Title: Escherichia coli tdcF (Putative reactive intermediate deaminase TdcF) [P0AGL2]

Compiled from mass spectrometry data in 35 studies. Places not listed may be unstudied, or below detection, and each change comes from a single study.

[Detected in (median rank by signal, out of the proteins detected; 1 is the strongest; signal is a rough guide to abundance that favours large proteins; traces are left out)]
adhered cells | no. 220 of 1000 (1 study)
cultured cells | no. 340 of 1900 (26 studies, middle half 150 to 490)
cultured cells (Escherichia coli with Escherichia phage hildybeyeler) | no. 420 of 2400 (1 study)
biofilm | no. 790 of 2100 (2 studies, 470 to 1100)
cultured cells (Escherichia coli with Escherichia virus T7) | no. 1600 of 2700 (1 study)

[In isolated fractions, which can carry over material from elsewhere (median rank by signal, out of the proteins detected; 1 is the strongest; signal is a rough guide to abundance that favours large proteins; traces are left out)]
cultured cells, Tris-soluble fraction | no. 120 of 830 (1 study)
cultured cells, insoluble fraction | no. 450 of 2200 (1 study)
cultured cells, soluble fraction | no. 500 of 2100 (1 study)

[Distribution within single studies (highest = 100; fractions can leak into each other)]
fractions of cultured cells: Tris-soluble fraction 100, Tris/Triton X-100-soluble fraction 40, Tris/SDS-soluble fraction 25

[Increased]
reduced CM-AMP1 (sub-lethal) vs untreated, in Escherichia coli K-12 cultures: 19× (n=5)
strain LY177 vs strain BW25113, both in glucose, in Escherichia coli cells grown in M9 minimal medium: 1.6× (n=3)
glucose plus casamino acids vs glucose only, strain LY177, in Escherichia coli cells grown in M9 minimal medium: 1.8× (n=3)

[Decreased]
aerobic vs anaerobic growth, wild type, in Escherichia coli K-12 MG1655 cells grown in MOPS glucose minimal medium: 2× (n=3)
nitroxoline-resistant mutant M7 vs wild type, in Escherichia coli ATCC 25922 grown to early stationary phase in Mueller-Hinton broth: 1.7× (n=4)
nitroxoline-resistant mutant M10 vs wild type, in Escherichia coli ATCC 25922 grown to early stationary phase in Mueller-Hinton broth: 3× (n=4)
tusA deletion vs wild type, in Escherichia coli BW25113 cells grown anaerobically in LB with nitrate: 14× (n=3)
mnmA deletion vs wild type, in Escherichia coli BW25113 cells grown anaerobically in LB with nitrate: 20× (n=3)

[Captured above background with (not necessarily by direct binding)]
probe A-PM-P2 10 µM vs DMSO, in probe-labelled Escherichia coli K-12 cells, avidin pull-down: 5.5× (n=4)
probe A-PM-P2 50 µM vs DMSO, in probe-labelled Escherichia coli K-12 cells, avidin pull-down: 15× (n=4)

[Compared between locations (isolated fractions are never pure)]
Tris/Triton X-100-soluble fraction vs Tris-soluble fraction, in Escherichia coli K-12 MG1655 cells grown in LB to early stationary phase: 1.6× lower (n=3)
Tris/SDS-soluble fraction vs Tris-soluble fraction, in Escherichia coli K-12 MG1655 cells grown in LB to early stationary phase: 3.7× lower (n=3)